Title: Macaca fascicularis ALB Albumin

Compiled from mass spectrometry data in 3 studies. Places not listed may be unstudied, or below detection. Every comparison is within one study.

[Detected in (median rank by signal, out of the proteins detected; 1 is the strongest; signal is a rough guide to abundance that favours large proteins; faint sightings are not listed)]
liver	#6 of 4300 (1 study)
spinal cord	#10 of 5200 (1 study)
cerebral cortex	#420 of 5300 (1 study)

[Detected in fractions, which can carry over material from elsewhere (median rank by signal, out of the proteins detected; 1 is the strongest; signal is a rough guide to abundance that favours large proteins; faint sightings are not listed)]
cerebral cortex, synaptosomes	#1400 of 7900 (1 study)